Title: LOC101266598 (RuBisCO large subunit-binding protein subunit alpha, chloroplastic), Solanum lycopersicum

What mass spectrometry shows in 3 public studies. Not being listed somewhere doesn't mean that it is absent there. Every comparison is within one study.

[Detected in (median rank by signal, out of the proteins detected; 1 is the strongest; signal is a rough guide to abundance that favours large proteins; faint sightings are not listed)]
- stamen — #67 of 2100 (1 study)
- leaf — #120 of 2100 (1 study)

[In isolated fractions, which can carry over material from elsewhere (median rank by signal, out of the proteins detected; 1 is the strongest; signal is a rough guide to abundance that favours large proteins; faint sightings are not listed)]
- phloem exudate — #87 of 1900 (1 study)